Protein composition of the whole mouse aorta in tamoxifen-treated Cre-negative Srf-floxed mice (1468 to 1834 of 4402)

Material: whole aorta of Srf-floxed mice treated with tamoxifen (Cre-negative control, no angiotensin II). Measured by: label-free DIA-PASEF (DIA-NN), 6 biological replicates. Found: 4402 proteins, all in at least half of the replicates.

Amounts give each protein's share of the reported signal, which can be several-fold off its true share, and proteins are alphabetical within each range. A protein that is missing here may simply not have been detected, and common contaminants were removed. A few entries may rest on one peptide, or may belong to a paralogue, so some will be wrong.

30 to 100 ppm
Gene	Protein name
Aars1	Alanine--tRNA ligase, cytoplasmic
Abcb7	Iron-sulfur clusters transporter ABCB7, mitochondrial
Acad8	Isobutyryl-CoA dehydrogenase, mitochondrial
Acot13	Acyl-coenzyme A thioesterase 13
Acp6	Lysophosphatidic acid phosphatase type 6
Actbl2	Beta-actin-like protein 2
Actr10	Actin-related protein 10
Actr1b	Beta-centractin
Add3	Gamma-adducin
Agl	Glycogen debranching enzyme
Agpat2	1-acyl-sn-glycerol-3-phosphate acyltransferase beta
Aip	AH receptor-interacting protein
Ak2	Adenylate kinase 2, mitochondrial
Ambp	Protein AMBP
Ampd2	AMP deaminase 2
Angptl2	Angiopoietin-related protein 2
Aoc1l3	Amine oxidase
Aplp2	Amyloid beta precursor like protein 2
Apoc3	Apolipoprotein C-III
Apoo	MICOS complex subunit Mic26
Arfgef3	Brefeldin A-inhibited guanine nucleotide-exchange protein 3
Arfip1	Arfaptin-1
Arhgef1	Rho guanine nucleotide exchange factor 1
Arhgef2	Rho guanine nucleotide exchange factor 2
Arl8a	ADP-ribosylation factor-like protein 8A
Armc1	Armadillo repeat-containing protein 1
Arrb1	Beta-arrestin-1
Asah1	Acid ceramidase
Asl	Argininosuccinate lyase
Atp1b1	Sodium/potassium-transporting ATPase subunit beta-1
Atp2a3	Sarcoplasmic/endoplasmic reticulum calcium ATPase 3
Atp6v0d1	V-type proton ATPase subunit d 1
Bola1	BolA-like protein 1
Bpgm	Bisphosphoglycerate mutase
C4b	Complement C4-B
Cab39l	Calcium-binding protein 39-like
Capn5	Calpain-5
Casp12	Caspase-12
Cbr4	3-oxoacyl-[acyl-carrier-protein] reductase
Cbx7	Chromobox protein homolog 7
Ccdc80	Coiled-coil domain-containing protein 80
Ccn1	CCN family member 1
Cd163	Scavenger receptor cysteine-rich type 1 protein M130
Cdc42bpb	Serine/threonine-protein kinase MRCK beta
Cdipt	CDP-diacylglycerol--inositol 3-phosphatidyltransferase
Cdkn1b	Cyclin-dependent kinase inhibitor 1B
Cfap45	Cilia- and flagella-associated protein 45
Cfd	Complement factor D
Cfi	Complement factor I
Chmp2a	Charged multivesicular body protein 2a
Chmp4b	Charged multivesicular body protein 4b
Clstn1	Calsyntenin-1
Cma1	Chymase
Cmpk2	UMP-CMP kinase 2, mitochondrial
Cnpy3	Protein canopy homolog 3
Cobll1	Cordon-bleu protein-like 1
Copz2	Coatomer subunit zeta-2
Cox5a	Cytochrome c oxidase subunit 5A, mitochondrial
Cox6c	Cytochrome c oxidase subunit 6C
Cpne1	Copine-1
Csk	Tyrosine-protein kinase CSK
Csnk2b	Casein kinase II subunit beta
Ctnnb1	Catenin beta-1
Ctnnd1	Catenin delta-1
Cyp2d22	Cytochrome P450
Cyp39a1	24-hydroxycholesterol 7-alpha-hydroxylase
Dazap1	DAZ-associated protein 1
Dbnl	Drebrin-like protein
Dglucy	D-glutamate cyclase, mitochondrial
Dhrs4	Dehydrogenase/reductase SDR family member 4
Dhrs7	Dehydrogenase/reductase SDR family member 7
Dnaja1	DnaJ homolog subfamily A member 1
Dnaja2	DnaJ homolog subfamily A member 2
Dnm3	Dynamin-3
Dok1	Docking protein 1
Drg2	Developmentally-regulated GTP-binding protein 2
Dst	Dystonin
Dtymk	Thymidylate kinase
Dxo	Isoform of O70348, Decapping nuclease
Dync1i2	Cytoplasmic dynein 1 intermediate chain 2
Dync1li2	Cytoplasmic dynein 1 light intermediate chain 2
Eea1	Early endosome antigen 1
Eefsec	Selenocysteine-specific elongation factor
Eif1ax	Eukaryotic translation initiation factor 1A, X-chromosomal
Eif2s2	Eukaryotic translation initiation factor 2 subunit 2
Eif3f	Eukaryotic translation initiation factor 3 subunit F
Eif4g2	Eukaryotic translation initiation factor 4 gamma 2
Emc3	ER membrane protein complex subunit 3
Emc7	Endoplasmic reticulum membrane protein complex subunit 7
Epb41	Protein 4.1
Ephb4	Ephrin type-B receptor 4
Ephx2	Bifunctional epoxide hydrolase 2
Epn2	Epsin-2
Erap1	Endoplasmic reticulum aminopeptidase 1
Erc1	ELKS/Rab6-interacting/CAST family member 1
Ergic1	Endoplasmic reticulum-Golgi intermediate compartment protein 1
Ero1a	ERO1-like protein alpha
Ewsr1	RNA-binding protein EWS
Exoc7	Exocyst complex component 7
Fam3c	Protein FAM3C
Farp2	FERM, ARHGEF and pleckstrin domain-containing protein 2
Fat1	Isoform of A0A1L1SQU7, FAT atypical cadherin 1
Fat4	Protocadherin Fat 4
Fbxo2	F-box only protein 2
Fcsk	L-fucose kinase
Fermt3	Fermitin family homolog 3
Fkbp10	Peptidyl-prolyl cis-trans isomerase FKBP10
Fkbp2	Peptidyl-prolyl cis-trans isomerase FKBP2
Fkbp3	Peptidyl-prolyl cis-trans isomerase FKBP3
Fndc1	Fibronectin type III domain-containing 1
Fxr1	RNA-binding protein FXR1
Fxyd1	Phospholemman
Gart	Trifunctional purine biosynthetic protein adenosine-3
Gatd3	Glutamine amidotransferase-like class 1 domain-containing protein 3, mitochondrial
Gc	Vitamin D-binding protein
Gcat	2-amino-3-ketobutyrate coenzyme A ligase, mitochondrial
Gcdh	Glutaryl-CoA dehydrogenase, mitochondrial
Gclc	Glutamate--cysteine ligase catalytic subunit
Gda	Guanine deaminase
Ggps1	Geranylgeranyl pyrophosphate synthase
Glrx3	Glutaredoxin-3
Gmds	GDP-mannose 4,6 dehydratase
Gmppb	Mannose-1-phosphate guanylyltransferase catalytic subunit beta
Gmpr2	GMP reductase 2
Gnb4	Guanine nucleotide-binding protein subunit beta-4
Gps1	COP9 signalosome complex subunit 1
Gstm3	Glutathione S-transferase Mu 3
Gtpbp1	GTP-binding protein 1
Hapln4	Hyaluronan and proteoglycan link protein 4
Hibadh	3-hydroxyisobutyrate dehydrogenase, mitochondrial
Higd1a	HIG1 domain family member 1A, mitochondrial
Hk2	Hexokinase-2
Hmgb2	High mobility group protein B2
Hmgcs2	Hydroxymethylglutaryl-CoA synthase, mitochondrial
Hnrnpr	Heterogeneous nuclear ribonucleoprotein R
Hook3	Protein Hook homolog 3
Hp	Haptoglobin
Hpcal1	Hippocalcin-like protein 1
Hsd17b12	Very-long-chain 3-oxoacyl-CoA reductase
Hsd17b4	Peroxisomal multifunctional enzyme type 2
Hsd17b8	(3R)-3-hydroxyacyl-CoA dehydrogenase
Huwe1	E3 ubiquitin-protein ligase HUWE1
Iars2	Isoleucine--tRNA ligase, mitochondrial
Ier3ip1	Immediate early response 3-interacting protein 1
Igbp1	Immunoglobulin-binding protein 1
Ighg2b	Immunoglobulin heavy constant gamma 2B
Igkv5-39	Immunoglobulin kappa variable 5-39
Inpp5a	Inositol polyphosphate-5-phosphatase A
Ipo7	Importin-7
Isoc2a	Isochorismatase domain-containing protein 2A
Itga2b	Integrin alpha-IIb
Itga9	Integrin alpha-9
Itgb5	Integrin beta-5
Itih2	Inter-alpha-trypsin inhibitor heavy chain H2
Itsn1	Intersectin-1
Kank1	KN motif and ankyrin repeat domains 1
Kng1	Kininogen-1
Lama2	Laminin subunit alpha-2
Lamp2	Lysosome-associated membrane glycoprotein 2
Lars1	Leucine--tRNA ligase, cytoplasmic
Lclat1	Lysocardiolipin acyltransferase 1
Limch1	LIM and calponin homology domains-containing protein 1
Lrig2	Leucine-rich repeats and immunoglobulin-like domains protein 2
Lrpprc	Leucine-rich PPR motif-containing protein, mitochondrial
Lrrc47	Leucine-rich repeat-containing protein 47
Lsm6	U6 snRNA-associated Sm-like protein LSm6
Ltbp2	Latent-transforming growth factor beta-binding protein 2
Lyn	Tyrosine-protein kinase Lyn
Lypd8l	EP1
Macrod1	ADP-ribose glycohydrolase MACROD1
Macroh2a2	Core histone macro-H2A.2
Magt1	Dolichyl-diphosphooligosaccharide--protein glycosyltransferase subunit MAGT1
Mak	Serine/threonine-protein kinase MAK
Map1lc3a	Microtubule-associated protein 1 light chain 3 alpha
Map2k2	Dual specificity mitogen-activated protein kinase kinase 2
Map2k3	Dual specificity mitogen-activated protein kinase kinase 3
Map2k7	Dual specificity mitogen-activated protein kinase kinase 7
Mapre1	Microtubule-associated protein RP/EB family member 1
Mapre2	Microtubule-associated protein RP/EB family member 2
Mars1	Methionine--tRNA ligase, cytoplasmic
Mb	Myoglobin
Mccc1	Methylcrotonoyl-CoA carboxylase subunit alpha, mitochondrial
Mcee	Methylmalonyl-CoA epimerase, mitochondrial
Mcrip1	Mapk-regulated corepressor-interacting protein 1
Mcur1	Mitochondrial calcium uniporter regulator 1
Mdp1	Magnesium-dependent phosphatase 1
Meioc	Meiosis-specific coiled-coil domain-containing protein MEIOC
Memo1	Protein MEMO1
Metap2	Methionine aminopeptidase 2
Mettl26	Methyltransferase-like 26
Mettl7a1	Methyltransferase-like 7A1
Mical2	[F-actin]-monooxygenase MICAL2
Mon2	Protein MON2 homolog
Mprip	Myosin phosphatase Rho-interacting protein
Mrps24	Small ribosomal subunit protein uS3m
Msrb1	Methionine-R-sulfoxide reductase B1
Mtdh	Protein LYRIC
Mthfd1l	Monofunctional C1-tetrahydrofolate synthase, mitochondrial
Mtor	Serine/threonine-protein kinase mTOR
Mtpn	Myotrophin
Mug1	Murinoglobulin-1
Myef2	Myelin expression factor 2
Myo5c	Myosin VC
Nck1	SH2/SH3 adapter protein Nck1
Ndufa9	NADH dehydrogenase [ubiquinone] 1 alpha subcomplex subunit 9, mitochondrial
Ndufb1	NADH dehydrogenase [ubiquinone] 1 beta subcomplex subunit 1
Ndufb5	NADH dehydrogenase [ubiquinone] 1 beta subcomplex subunit 5, mitochondrial
Ndufb9	NADH dehydrogenase [ubiquinone] 1 beta subcomplex subunit 9
Ndufs4	NADH dehydrogenase [ubiquinone] iron-sulfur protein 4, mitochondrial
Ndufs7	NADH dehydrogenase [ubiquinone] iron-sulfur protein 7, mitochondrial
Nek9	Serine/threonine-protein kinase Nek9
Nhlrc2	NHL repeat-containing protein 2
Nipsnap3b	Protein NipSnap homolog 3B
Nit2	Omega-amidase NIT2
Nomo1	BOS complex subunit NOMO1
Nox4	NADPH oxidase 4
Nploc4	Nuclear protein localization protein 4 homolog
Nr2f2/Nr2f1	COUP transcription factor 2
Nrdc	Nardilysin
Nudcd1	NudC domain-containing protein 1
Nudcd2	NudC domain-containing protein 2
Nudt16	U8 snoRNA-decapping enzyme
Nudt3	Diphosphoinositol polyphosphate phosphohydrolase 1
Olfml2a	Olfactomedin-like protein 2A
Oxsr1	Serine/threonine-protein kinase OSR1
Pabpc4	Isoform of Q6PHQ9, Polyadenylate-binding protein
Pafah1b2	Platelet-activating factor acetylhydrolase IB subunit alpha2
Pam	Peptidyl-glycine alpha-amidating monooxygenase
Parp3	Protein mono-ADP-ribosyltransferase PARP3
Pcna	Proliferating cell nuclear antigen
Pdcd10	Programmed cell death protein 10
Pdcl3	Phosducin-like protein 3
Pdia5	Protein disulfide-isomerase A5
Pdpr	Pyruvate dehydrogenase phosphatase regulatory subunit, mitochondrial
Pds5b	Sister chromatid cohesion protein PDS5 homolog B
Pfdn4	Isoform of Q3UWL8, Prefoldin subunit 4
Pgm2	Phosphopentomutase
Phgdh	D-3-phosphoglycerate dehydrogenase
Phldb2	Pleckstrin homology-like domain family B member 2
Pip4k2a	Phosphatidylinositol 5-phosphate 4-kinase type-2 alpha
Pip4k2c	Phosphatidylinositol 5-phosphate 4-kinase type-2 gamma
Pofut2	GDP-fucose protein O-fucosyltransferase 2
Poglut3	Protein O-glucosyltransferase 3
Ppa2	Inorganic pyrophosphatase 2, mitochondrial
Ppcdc	Phosphopantothenoylcysteine decarboxylase
Ppm1a	Protein phosphatase 1A
Ppp1r11	E3 ubiquitin-protein ligase PPP1R11
Ppp2r2a	Serine/threonine-protein phosphatase 2A 55 kDa regulatory subunit B alpha isoform
Ppp2r5d	Serine/threonine-protein phosphatase 2A 56 kDa regulatory subunit
Ppp5c	Serine/threonine-protein phosphatase 5
Preb	Guanine nucleotide-exchange factor SEC12
Prep	Prolyl endopeptidase
Prkar1a	cAMP-dependent protein kinase type I-alpha regulatory subunit
Prkar2a	cAMP-dependent protein kinase type II-alpha regulatory subunit
Psap	Prosaposin
Psmb2	Proteasome subunit beta type-2
Psmb8	Proteasome subunit beta type-8
Psmd5	26S proteasome non-ATPase regulatory subunit 5
Psmd9	26S proteasome non-ATPase regulatory subunit 9
Psmg1	Proteasome assembly chaperone 1
Ptgr1	Prostaglandin reductase 1
Ptgr3	Prostaglandin reductase-3
Ptms	Parathymosin
Pycr3	Pyrroline-5-carboxylate reductase 3
Pzp	Pregnancy zone protein
Qars1	Glutamine--tRNA ligase
Rab22a	Ras-related protein Rab-22A
Rab27a	Ras-related protein Rab-27A
Rab3gap2	Rab3 GTPase-activating protein non-catalytic subunit
Rala	Ras-related protein Ral-A
Rangap1	Ran GTPase-activating protein 1
Rap1gap	Rap1 GTPase-activating protein 1
Rap1gds1	Rap1 GTPase-GDP dissociation stimulator 1
Rap2b	Ras-related protein Rap-2b
Rbfox2/Rbfox1	RNA binding protein fox-1 homolog 2
Rbm14	RNA-binding protein 14
Rbm3	RNA-binding protein 3
Rbmxl1	RNA binding motif protein, X-linked-like-1
Rer1	Protein RER1
Retn	Resistin
Rpl15	Large ribosomal subunit protein eL15
Rpl19	Large ribosomal subunit protein eL19
Rpl22l1	Ribosomal protein eL22-like 1
Rpl35	Large ribosomal subunit protein uL29
Rpl35a	Large ribosomal subunit protein eL33
Rps17	Small ribosomal subunit protein eS17
Rps7	Small ribosomal subunit protein eS7
Ruvbl2	RuvB-like 2
Sardh	Sarcosine dehydrogenase, mitochondrial
Sbds	Ribosome maturation protein SBDS
Sec24c	Isoform of G3X972, Sec24-related gene family, member C (S. cerevisiae)
Septin10	Septin-10
Serinc3	Serine incorporator 3
Serpinb9	Leukocyte elastase inhibitor
Sf3a3	Splicing factor 3A subunit 3
Sf3b1	Splicing factor 3B subunit 1
Sf3b3	Splicing factor 3B subunit 3
Sil1	Nucleotide exchange factor SIL1
Skp1	S-phase kinase-associated protein 1
Slc12a4	Solute carrier family 12 member 4
Slc25a35	Solute carrier family 25 member 35
Slc29a1	Equilibrative nucleoside transporter 1
Slit3	Slit homolog 3 protein
Smarcc2	SWI/SNF complex subunit SMARCC2
Smc1a	Structural maintenance of chromosomes protein 1A
Snrnp200	U5 small nuclear ribonucleoprotein 200 kDa helicase
Snrpd2	Small nuclear ribonucleoprotein Sm D2
Snrpd3	Small nuclear ribonucleoprotein Sm D3
Snrpf	Small nuclear ribonucleoprotein F
Snw1	SNW domain-containing protein 1
Spag9	C-Jun-amino-terminal kinase-interacting protein 4
Speg	Striated muscle-specific serine/threonine-protein kinase
Spon1	Spondin-1
Srpx2	Sushi repeat-containing protein SRPX2
Srsf5	Serine/arginine-rich splicing factor 5
Ssb	Lupus La protein homolog
Ssbp2/Ssbp3	Single-stranded DNA-binding protein 2
Stab1	Stabilin-1
Stambp	STAM-binding protein
Stat3	Signal transducer and activator of transcription 3
Stat6	Signal transducer and transcription activator 6
Stk24	Serine/threonine-protein kinase 24
Stk38l	Serine/threonine-protein kinase 38-like
Stom	Stomatin
Stt3b	Dolichyl-diphosphooligosaccharide--protein glycosyltransferase subunit STT3B
Stx12	Syntaxin-12
Stx8	Syntaxin-8
Stxbp3	Syntaxin-binding protein 3
Sugt1	Protein SGT1 homolog
Susd5	Sushi domain-containing 5
Syap1	Synapse-associated protein 1
Tacc1	Transforming acidic coiled-coil-containing protein 1
Tars3	Threonine--tRNA ligase 2, cytoplasmic
Thnsl2	Threonine synthase-like 2
Thy1	Thy-1 membrane glycoprotein
Timm13	Mitochondrial import inner membrane translocase subunit Tim13
Tmed2	Transmembrane emp24 domain-containing protein 2
Tmem119	Transmembrane protein 119
Tmem123	Porimin
Tmem40	Transmembrane protein 40
Tmx1	Thioredoxin-related transmembrane protein 1
Tnik	Traf2 and NCK-interacting protein kinase
Tnks1bp1	182 kDa tankyrase-1-binding protein
Tns3	Tensin-3
Tomm70	Mitochondrial import receptor subunit TOM70
Top2b	DNA topoisomerase 2-beta
Tor1b	Torsin-1B
Tpm4	Tropomyosin alpha-4 chain
Tpr	Nucleoprotein TPR
Trappc1	Trafficking protein particle complex subunit 1
Trappc4	Trafficking protein particle complex subunit 4
Trio	Triple functional domain protein
Ttll5	Tubulin polyglutamylase TTLL5
Txnrd1	Thioredoxin reductase 1, cytoplasmic
Usp14	Ubiquitin carboxyl-terminal hydrolase 14
Usp15	Ubiquitin carboxyl-terminal hydrolase 15
Vbp1	Prefoldin subunit 3
Vcam1	Vascular cell adhesion protein 1
Vma21	Vacuolar ATPase assembly integral membrane protein Vma21
Vps4a	Vacuolar protein sorting-associated protein 4A
Wars1	Tryptophan--tRNA ligase, cytoplasmic
Wdr26	WD repeat-containing protein 26
Ydjc	Isoform of Q14BV6, Carbohydrate deacetylase
Ykt6	Synaptobrevin homolog YKT6
Zc2hc1a	Zinc finger C2HC domain-containing protein 1A
Znf207	BUB3-interacting and GLEBS motif-containing protein ZNF207
Zzef1	Zinc finger ZZ-type and EF-hand domain-containing protein 1